# TFAM (Transcription factor A, mitochondrial) in Sus scrofa

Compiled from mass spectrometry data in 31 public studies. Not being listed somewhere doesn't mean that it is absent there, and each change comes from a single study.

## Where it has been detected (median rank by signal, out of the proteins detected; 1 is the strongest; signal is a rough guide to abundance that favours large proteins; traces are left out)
sperm | no. 170 of 1800 (1 study)
sperm | no. 260 of 1700 (1 study)
anterior pituitary cells | no. 750 of 6400 (1 study)
WSL cells | no. 650 of 3300 (2 studies, 490 to 810)
skeletal muscle | no. 740 of 3000 (1 study)
granulosa cells | no. 930 of 4300 (1 study)
pancreatic ductal organoids | no. 1300 of 8300 (1 study)
caudate nucleus | no. 1000 of 5100 (1 study)
pancreas | no. 1200 of 6500 (2 studies)
lung | no. 800 of 2800 (2 studies, 230 to 1400)
jejunum | no. 910 of 3500 (1 study)
liver | no. 980 of 3700 (2 studies, 840 to 1100)
duodenum | no. 1000 of 3500 (1 study)
kidney | no. 1000 of 3300 (1 study)
distal colon | no. 1000 of 3200 (1 study)
heart | no. 900 of 2000 (2 studies, 810 to 980)
lung | no. 1600 of 6100 (1 study)
heart left ventricle | no. 1000 of 2400 (2 studies, 860 to 1200)
endometrium | no. 1500 of 5100 (1 study)
IPEC-J2 cells (Sus scrofa with Salmonella enterica) | no. 1000 of 2100 (1 study)
cerebral cortex | no. 1500 of 4600 (1 study)
longissimus dorsi muscle | no. 1600 of 5100 (1 study)
heart | no. 920 of 1400 (1 study)
adenohypophysis | no. 1400 of 2600 (1 study)
right ventricle | no. 2000 of 5000 (1 study)
left ventricle | no. 2100 of 5000 (1 study)
IPEC-J2 cells | no. 1400 of 2000 (1 study)
right atrium | no. 2300 of 5200 (1 study)
peripheral blood mononuclear cells | no. 1700 of 2800 (1 study)
ileum | no. 2100 of 3300 (1 study)
lung lower lobe | no. 2200 of 3200 (1 study)
left atrium | no. 2900 of 5200 (1 study)

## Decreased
longissimus dorsi muscle of small-body Lijiang pigs | 6 months vs 0 months old, small-body Lijiang pigs | 1.7× (n=3)
skeletal muscle (tibialis cranialis) of 3.5-month-old pigs | Duchenne muscular dystrophy model (DMD exon 52 deletion) vs wild type | 1.6× (n=3)

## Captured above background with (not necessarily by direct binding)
anti-GFP pull-downs from wild boar lung-derived WSL cells | GFP-BANF1 pull-down vs GFP alone, mock-infected | 84× (n=3)
anti-GFP pull-downs from wild boar lung-derived WSL cells | GFP-BANF1 pull-down vs GFP alone, ASFV-infected | quantified only in BANF1 ASFV (n=3)